**Pde1c, Dual specificity calcium/calmodulin-dependent 3',5'-cyclic nucleotide phosphodiesterase 1 in Drosophila melanogaster [B7YZV4]**

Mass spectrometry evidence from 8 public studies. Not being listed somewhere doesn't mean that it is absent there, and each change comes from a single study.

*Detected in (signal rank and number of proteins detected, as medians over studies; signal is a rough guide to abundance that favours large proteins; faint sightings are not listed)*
* head; #1200 of 5300 (3 studies, 1000 to 1500)
* testis; #1800 of 5700 (1 study)
* larva; #3000 of 5000 (1 study)

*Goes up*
* heterozygous dilp1 mutation vs mtDNA mutator alone, in whole third instar Drosophila melanogaster larvae: 3.1-fold (n=4)

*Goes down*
* P. entomophila infection (6 h) vs uninfected, in dissected guts of adult male Drosophila melanogaster: 1.5-fold (n=5)
* P. entomophila infection (16 h) vs uninfected, in dissected guts of adult female Drosophila melanogaster: 1.6-fold (n=5)
* salm knockdown vs wild type, in indirect flight muscles of adult Drosophila melanogaster: 2.1-fold (n=2)
* POLγ exonuclease-deficient mtDNA mutator vs tamas wild-type control, in whole third instar Drosophila melanogaster larvae: 2.2-fold (n=4)